# sh3gl2b SH3-domain GRB2-like 2-like, Danio rerio

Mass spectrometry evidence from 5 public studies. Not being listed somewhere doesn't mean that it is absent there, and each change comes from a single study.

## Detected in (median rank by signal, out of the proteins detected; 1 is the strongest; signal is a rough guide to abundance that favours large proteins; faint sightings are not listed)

- telencephalon: no. 220 of 700 (1 study)
- tectum and habenula: no. 230 of 720 (1 study)
- medulla oblongata: no. 320 of 580 (1 study)
- eye: no. 780 of 2700 (1 study)
- larva: no. 2400 of 6000 (1 study)
- sperm: no. 2400 of 4700 (1 study)
- embryo: no. 4200 of 7700 (1 study)

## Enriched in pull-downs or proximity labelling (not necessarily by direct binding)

- AHA-labeled (4 mM, 48 h) vs unlabeled control — BONCAT (DBCO-agarose click) pull-downs from whole zebrafish larvae — quantified only in AHA 48 h (n=3)